Title: cagM (Cag island protein) in Helicobacter pylori

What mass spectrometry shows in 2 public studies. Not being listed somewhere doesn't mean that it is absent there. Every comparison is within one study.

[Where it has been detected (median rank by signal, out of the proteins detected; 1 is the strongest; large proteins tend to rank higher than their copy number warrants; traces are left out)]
- cultured cells	#720 of 1900 (2 studies, 600 to 840)

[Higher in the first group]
- trypsin shaving vs no trypsin, 10 min, unfixed cells [shaving supernatant of live Helicobacter pylori strain J99 cells]: 2.2x (n=4)
- trypsin shaving vs no trypsin, 20 min, unfixed cells [shaving supernatant of live Helicobacter pylori strain J99 cells]: 2.8x (n=4)
- trypsin shaving vs no trypsin, 30 min, unfixed cells [shaving supernatant of live Helicobacter pylori strain J99 cells]: 3.3x (n=4)